MASP1, At4g03260 in Arabidopsis thaliana

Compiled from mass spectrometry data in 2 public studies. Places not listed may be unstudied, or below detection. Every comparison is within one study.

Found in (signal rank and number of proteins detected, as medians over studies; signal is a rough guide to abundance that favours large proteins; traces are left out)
  whole plant | no. 7000 of 10000 (1 study)

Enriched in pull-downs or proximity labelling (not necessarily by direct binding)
  YFP-RH3 pull-down vs untransformed control, Pst DC3000 hrcC- inoculated — anti-GFP pull-downs from leaves of adult Arabidopsis thaliana plants inoculated with Pseudomonas syringae pv. tomato DC3000 hrcC- — quantified only in RH3 hrcC- (n=3)
  YFP-RH3 pull-down vs untransformed control, Pst DC3000 (HopZ1a) inoculated — anti-GFP pull-downs from leaves of adult Arabidopsis thaliana plants inoculated with Pseudomonas syringae pv. tomato DC3000 (HopZ1a) — quantified only in RH3 HopZ1a (n=3)